Proteome of wild-type Phaeodactylum tricornutum cells acclimated to medium light [1-243 of 2436]

Whole cells of the marine diatom Phaeodactylum tricornutum were grown in medium light (about 200 µmol photons m⁻² s⁻¹) at 15 °C and their proteins measured by label-free mass spectrometry. Diatoms gained their chloroplasts by secondary endosymbiosis, and they harvest light with fucoxanthin chlorophyll a/c-binding proteins instead of the chlorophyll a/b antennae of plants.

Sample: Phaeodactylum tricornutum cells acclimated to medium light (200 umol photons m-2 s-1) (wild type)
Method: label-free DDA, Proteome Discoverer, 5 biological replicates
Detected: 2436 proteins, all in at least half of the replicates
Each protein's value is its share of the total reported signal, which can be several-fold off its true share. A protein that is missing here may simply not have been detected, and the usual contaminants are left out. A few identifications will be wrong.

Rank	Gene name	Name	Abundance (%)
1	Phatr2_46529	Photosystem II Psb31 protein domain-containing protein	5.7
2	PHATRDRAFT_50214	Uncharacterized protein	2.8
3	Phatr2_26293	PS II complex 12 kDa extrinsic protein	2.2
4	Phatr3_J45465	Uncharacterized protein	1.9
5	Phatr2_46710	Uncharacterized protein	1.7
6	Phatr2_28737	Elongation factor 1-alpha	1.6
7	rbcL	Ribulose bisphosphate carboxylase large chain	1.6
8	Phatr2_54499	submitted name: Oxygen-evolving enhancer protein 3	1.2
9	Phatr2_20331	submitted name: Oxygen-evolving enhancer protein 1	0.91
10	Phatr2_46917	Uncharacterized protein	0.88
11	Phatr2_54360	Histone H2B	0.86
12	Phatr3_J51157	submitted name: Actin/actin like protein	0.83
13	Phatr2_54381	submitted name: Histone linker H1	0.75
14	Phatr2_23748	40S ribosomal protein S28	0.65
15	Phatr2_22122	Glyceraldehyde-3-phosphate dehydrogenase	0.64
16	Phatr2_54086	ATP synthase subunit beta	0.62
17	Phatr2_42566	Thioredoxin domain-containing protein	0.62
18	Not	ATP synthase subunit alpha	0.59
19	Phatr2_43152	Peptidyl-prolyl cis-trans isomerase	0.55
20	Phatr2_18319	Adenosylhomocysteinase	0.54
21	Phatr2_30670	40S ribosomal protein S21	0.52
22	Phatr2_29157	Phosphoglycerate kinase	0.52
23	psbV	Photosystem II extrinsic protein V	0.51
24	PHATRDRAFT_bd825	Fructose-bisphosphate aldolase	0.49
25	Phatr2_44056	Cytochrome c-553	0.48
26	Phatr2_42757	CS domain-containing protein	0.47
27	Phatr2_44050	V-type proton ATPase subunit G	0.47
28	atpA	ATP synthase subunit alpha, chloroplastic	0.46
29	Phatr2_47395	Plant heme peroxidase family profile domain-containing protein	0.44
30	Phatr2_19314	40S ribosomal protein S17	0.42
31	Phatr3_J35766	Tr-type G domain-containing protein	0.42
32	Phatr2_22873	ADP/ATP translocase	0.42
33	PHATRDRAFT_bd913	S-adenosylmethionine synthase	0.41
34	Phatr2_22774	60S ribosomal protein L7	0.41
35	Phatr2_46599	Clathrin light chain	0.41
36	Phatr2_27838	ABC transporter domain-containing protein	0.4
37	Phatr2_39529	Uncharacterized protein	0.4
38	Phatr2_36711	Uncharacterized protein	0.4
39	Phatr2_51305	Carbonic anhydrase	0.39
40	rpl12	Large ribosomal subunit protein bL12c	0.39
41	Phatr2_41856	Transketolase	0.38
42	Phatr2_54019	submitted name: Protein heat shock protein Hsp70	0.37
43	Phatr2_46454	submitted name: Mucin-associated surface protein	0.37
44	Phatr2_55230	Histidine kinase/HSP90-like ATPase domain-containing protein	0.37
45	Phatr2_43060	Uncharacterized protein	0.37
46	Phatr2_43939	Uncharacterized protein	0.35
47	Phatr2_54971	submitted name: Lipoprotein, type 6	0.35
48	Phatr2_19152	Large ribosomal subunit protein eL24-related N-terminal domain-containing protein	0.34
49	Phatr2_54246	submitted name: ER luminal binding protein	0.33
50	Phatr2_23079	60S ribosomal protein L7a	0.33
51	Phatr2_24820	submitted name: Mitochondria-targeted chaperonin	0.33
52	YP_874417.1	Ribulose-bisphosphate carboxylase	0.33
53	Phatr2_41721	submitted name: Nuclear-encoded-like protein of chloroplast gro	0.32
54	Phatr2_44488	Uncharacterized protein	0.31
55	psb28	Photosystem II reaction center Psb28 protein	0.3
56	Phatr2_49957	Uncharacterized protein	0.3
57	tufA	Elongation factor Tu, chloroplastic	0.3
58	Phatr2_17324	40S ribosomal protein S4	0.29
59	Phatr3_J34566	Uncharacterized protein	0.29
60	Phatr2_22357	submitted name: GLNA, glutamine synthase	0.29
61	Phatr2_51291	Small ribosomal subunit protein uS10 domain-containing protein	0.29
62	Phatr2_50236	Uncharacterized protein	0.28
63	Phatr2_30486	40S ribosomal protein S18	0.28
64	Phatr2_48250	DUF1499 domain-containing protein	0.28
65	Phatr2_36347	Glutamate-1-semialdehyde 2,1-aminomutase	0.28
66	Phatr2_28979	60S ribosomal protein L12	0.28
67	Phatr2_30660	Large ribosomal subunit protein uL10-like insertion domain-containing protein	0.27
68	Phatr2_28562	Small ribosomal subunit protein uS17 N-terminal domain-containing protein	0.27
69	Phatr2_54926	Acetyl-CoA carboxylase	0.27
70	Phatr2_18559	40S ribosomal protein S6	0.26
71	Phatr2_19661	Uncharacterized protein	0.26
72	Phatr2_16854	submitted name: Glutaredoxin	0.26
73	Phatr2_49151	NmrA-like domain-containing protein	0.26
74	Phatr2_50047	Uncharacterized protein	0.25
75	Phatr2_23629	Cation-transporting P-type ATPase N-terminal domain-containing protein	0.25
76	Phatr2_41282	Ribosome recycling factor domain-containing protein	0.25
77	atpB	ATP synthase subunit beta, chloroplastic	0.25
78	Phatr2_8269	RRM domain-containing protein	0.25
79	Phatr2_17633	Heat shock protein 70	0.25
80	Phatr2_25308	submitted name: Triosephosphate isomerase/glyceraldehyde-3-phosphate dehydrogenase	0.25
81	Phatr3_J25168	submitted name: Protein fucoxanthin chlorophyl a/c protein	0.24
82	Phatr2_15032	GrpE protein homolog	0.24
83	Phatr2_25375	Uncharacterized protein	0.24
84	Phatr2_17545	40S ribosomal protein S3a	0.23
85	Phatr2_6847	Small ribosomal subunit protein uS4 N-terminal domain-containing protein	0.23
86	Phatr2_13361	60S ribosomal protein L3	0.23
87	Phatr2_25743	RNA helicase	0.22
88	Phatr2_28359	Ribosomal protein	0.22
89	Phatr2_50886	40S ribosomal protein S14	0.22
90	Phatr2_10970	submitted name: Zeaxanthin epoxidase	0.21
91	psaC	Photosystem I iron-sulfur center	0.21
92	Phatr2_32311	Uncharacterized protein	0.2
93	Phatr2_28234	60S ribosomal protein L8	0.2
94	PHATRDRAFT_bd297	Iron-binding zinc finger CDGSH type domain-containing protein	0.2
95	Phatr2_17519	40S ribosomal protein S16	0.19
96	Phatr2_29177	Uncharacterized protein	0.19
97	Phatr2_44603	ATP synthase subunit O, mitochondrial	0.19
98	PHATRDRAFT_bd1626	Uncharacterized protein	0.19
99	Phatr2_18859	60S ribosomal protein L36	0.19
100	Phatr2_27125	60S ribosomal protein L31	0.19
101	Phatr2_51092	Glutamine synthetase	0.19
102	Phatr2_44318	submitted name: N-terminal histone linker H1	0.19
103	Phatr2_17954	Eukaryotic translation initiation factor 5A	0.19
104	Phatr2_42282	Sulfate adenylyltransferase	0.19
105	Phatr2_51066	40S ribosomal protein S19	0.19
106	Phatr2_19615	60S ribosomal protein L35	0.18
107	Phatr2_48411	Small ribosomal subunit protein uS5	0.18
108	Phatr2_32471	Uncharacterized protein	0.18
109	YP_874394.1	submitted name: Photosystem I ferredoxin-binding protein	0.18
110	Phatr3_J26896	Histone H4	0.18
111	Phatr2_46133	Cytochrome b-c1 complex subunit 7	0.18
112	Phatr2_36226	60S ribosomal protein L18a	0.17
113	Phatr2_29885	pyridoxal 5'-phosphate synthase (glutamine hydrolyzing)	0.17
114	Phatr2_24195	submitted name: CPS III, carbamoyl-phosphate synthase mitochindrial	0.17
115	Phatr2_49287	Gfo/Idh/MocA-like oxidoreductase N-terminal domain-containing protein	0.17
116	Phatr2_15852	Superoxide dismutase copper/zinc binding domain-containing protein	0.17
117	Phatr3_EG02477	40S ribosomal protein S8	0.17
118	Phatr2_44484	Uncharacterized protein	0.16
119	Phatr2_51811	Hydroxymethylbilane synthase	0.16
120	Phatr2_33660	40S ribosomal protein S3	0.16
121	dnaK	Chaperone protein dnaK	0.16
122	Phatr2_22909	Aminotransferase class I/classII large domain-containing protein	0.16
123	Phatr2_18585	Ribosomal eL28/Mak16 domain-containing protein	0.16
124	Phatr2_34933	Peptidyl-prolyl cis-trans isomerase	0.16
125	atpE	ATP synthase epsilon chain, chloroplastic	0.16
126	Phatr2_21323	40S ribosomal protein S24	0.16
127	Phatr2_21073	40S ribosomal protein S25	0.16
128	Phatr2_14898	Thioredoxin domain-containing protein	0.16
129	Phatr2_31683	Geranylgeranyl reductase	0.15
130	Phatr2_12004	Uncharacterized protein	0.15
131	Phatr2_18665	Serine hydroxymethyltransferase	0.15
132	YP_874376.2	Photosystem II CP43 reaction center protein	0.15
133	Phatr2_5651	submitted name: 14-3-3-like protein	0.15
134	Phatr2_47962	Ubiquitin-like domain-containing protein	0.15
135	Phatr2_54983	Nitrate reductase	0.15
136	Phatr2_18398	ATP synthase subunit gamma, mitochondrial	0.15
137	Phatr2_10769	40S ribosomal protein S30	0.15
138	Phatr2_29711	V-type proton ATPase subunit E	0.14
139	psaA	Photosystem I P700 chlorophyll a apoprotein A1	0.14
140	PHATRDRAFT_bd1572	Phosphopyruvate hydratase	0.14
141	Phatr2_15619	60S ribosomal protein L13	0.14
142	Phatr2_17846	60S ribosomal protein L27	0.14
143	Phatr2_42458	submitted name: Phosphoserine transaminase	0.14
144	Phatr2_41522	Uncharacterized protein	0.14
145	Phatr2_43841	ATP synthase subunit b	0.14
146	Phatr2_23083	Elongation factor Tu, chloroplastic	0.14
147	Phatr2_40791	Uncharacterized protein	0.14
148	Phatr2_23687	Uncharacterized protein	0.14
149	Phatr2_44297	Uncharacterized protein	0.14
150	Phatr2_43786	WW domain-containing protein	0.14
151	Phatr2_42104	Nucleoside diphosphate kinase	0.14
152	Phatr2_24886	HMG box domain-containing protein	0.13
153	Phatr2_13682	40S ribosomal protein SA	0.13
154	Phatr2_54801	Clathrin heavy chain	0.13
155	Phatr2_11032	KOW domain-containing protein	0.13
156	Phatr2_51169	GTP-binding nuclear protein	0.13
157	Phatr2_43835	GYF domain-containing protein	0.12
158	Phatr2_50738	Triosephosphate isomerase	0.12
159	YP_874390.1	Mg-protoporphyrin IX chelatase	0.12
160	Phatr2_48680	Calcineurin-like phosphoesterase domain-containing protein	0.12
161	Phatr2_9199	Small ribosomal subunit protein uS15 N-terminal domain-containing protein	0.12
162	rps5	Small ribosomal subunit protein uS5c	0.12
163	Phatr2_44902	Aminoacyl-transfer RNA synthetases class-II family profile domain-containing protein	0.12
164	Phatr2_38494	SAP domain-containing protein	0.12
165	Phatr3_J11841	Histone H3	0.12
166	Phatr2_8091	submitted name: Thioredoxin f	0.12
167	Phatr2_39687	Large ribosomal subunit protein eL22	0.12
168	Phatr2_32113	CUE domain-containing protein	0.12
169	Phatr2_9697	Nascent polypeptide-associated complex subunit beta	0.11
170	Phatr2_13358	plastoquinol--plastocyanin reductase	0.11
171	Phatr2_19025	Large ribosomal subunit protein uL6 alpha-beta domain-containing protein	0.11
172	Phatr2_47178	CBS domain-containing protein	0.11
173	Phatr2_9046	Rieske domain-containing protein	0.11
174	groEL	Chaperonin GroEL, chloroplastic	0.11
175	Phatr2_13931	Prefoldin subunit 2	0.11
176	Phatr2_42911	Uncharacterized protein	0.11
177	Phatr2_41244	Uncharacterized protein	0.11
178	Phatr2_19690	Peptidylprolyl isomerase	0.11
179	Phatr2_20948	Cytochrome c domain-containing protein	0.11
180	Phatr2_11189	Elongation factor G, mitochondrial	0.11
181	Phatr2_47972	Uncharacterized protein	0.11
182	Phatr2_13174	submitted name: L-ascorbate peroxidase	0.11
183	Phatr2_34343	Uncharacterized protein	0.11
184	Phatr2_34146	60S ribosomal protein L6	0.11
185	Phatr2_8363	Mitochondrial import inner membrane translocase subunit	0.11
186	Phatr2_32747	Glyceraldehyde-3-phosphate dehydrogenase	0.11
187	Phatr2_24610	submitted name: Triose phosphate/phosphate translocator	0.11
188	Phatr2_12578	Ubiquitin-like domain-containing protein	0.11
189	Phatr2_7893	30S ribosomal protein S15	0.1
190	Phatr2_19413	60S ribosomal protein L38	0.1
191	Phatr2_47943	MI domain-containing protein	0.1
192	Phatr2_48293	Uncharacterized protein	0.1
193	Phatr2_31073	40S ribosomal protein S7	0.1
194	Phatr2_39961	PDZ domain-containing protein	0.099
195	Phatr2_43162	Large ribosomal subunit protein uL15/eL18 domain-containing protein	0.099
196	Phatr2_47558	Uncharacterized protein	0.098
197	Phatr2_45068	Uncharacterized protein	0.098
198	Phatr2_33839	Phosphoglycerate mutase	0.098
199	Phatr2_48699	60S ribosomal protein L10	0.098
200	Phatr2_42494	Cathepsin propeptide inhibitor domain-containing protein	0.097
201	Phatr2_17504	AAA+ ATPase domain-containing protein	0.097
202	Phatr2_44725	Uncharacterized protein	0.096
203	Phatr2_40080	WW domain-containing protein	0.096
204	Phatr2_48909	Uncharacterized protein	0.096
205	Phatr2_49377	Uncharacterized protein	0.095
206	Phatr2_16074	Uncharacterized protein	0.095
207	Phatr2_54979	Uncharacterized protein	0.095
208	Phatr2_27821	RNA helicase	0.095
209	rps16	Small ribosomal subunit protein bS16c	0.095
210	Phatr2_24978	Vacuolar proton pump subunit B	0.094
211	Phatr2_23324	50S ribosomal protein L5, chloroplastic	0.092
212	Phatr2_41417	submitted name: Heat shock protein Hsp70	0.092
213	Phatr2_26290	(2R,3S)-2-methylisocitrate dehydratase	0.091
214	rpl1	Large ribosomal subunit protein uL1c	0.09
215	Phatr2_54686	Uncharacterized protein	0.09
216	Phatr2_43251	ADP-ribosylation factor	0.089
217	Phatr2_31811	Uncharacterized protein	0.089
218	petA	Cytochrome f	0.088
219	Phatr2_44015	Uncharacterized protein	0.086
220	Phatr3_EG02552	Ribosomal protein L19	0.086
221	Phatr2_21122	Tubulin beta chain	0.086
222	Phatr2_20547	submitted name: Homeobox protein	0.085
223	rpl2	Large ribosomal subunit protein uL2c	0.085
224	YP_874387.1	Photosystem II CP47 reaction center protein	0.084
225	Phatr2_13073	submitted name: 3-oxoacyl-[acyl-carrier protein	0.083
226	psbH	Photosystem II reaction center protein H	0.083
227	Phatr2_20657	submitted name: Precursor of ATPase ATPase gamma subunit	0.082
228	Phatr2_21659	60S ribosomal protein L32	0.082
229	psbD	Photosystem II D2 protein	0.082
230	Phatr2_48983	Phosphoglycerate kinase	0.082
231	Phatr2_42442	EH domain-containing protein	0.081
232	Phatr2_34932	Uncharacterized protein	0.081
233	Phatr2_55215	submitted name: Heat shock protein Hsp90	0.08
234	PHATRDRAFT_bd521	Aminomethyltransferase	0.08
235	Phatr2_41676	Nucleoside diphosphate kinase	0.08
236	Phatr2_35960	Uncharacterized protein	0.08
237	Phatr2_50440	TNase-like domain-containing protein	0.079
238	Phatr3_J27118	submitted name: Ubiquitin extension protein 3	0.079
239	Phatr2_54465	submitted name: Iron starvation induced protein	0.079
240	rpl11	Large ribosomal subunit protein uL11c	0.078
241	Phatr3_EG02660	Aminotransferase	0.077
242	Phatr2_14529	Inorganic diphosphatase	0.077
243	Phatr2_34995	Uncharacterized protein	0.077

Photosynthesis dominates the top of the list: the oxygen-evolving complex (Psb31, the 12 kDa extrinsic protein, oxygen-evolving enhancers 1 and 3, PsbV), the Rubisco large subunit, cytochrome c-553 and both ATP synthase subunits. Alongside them sit core housekeeping proteins such as elongation factor 1-alpha, histones, actin, glyceraldehyde-3-phosphate dehydrogenase and ribosomal proteins. Values are each protein's share of the total protein signal, not absolute amounts.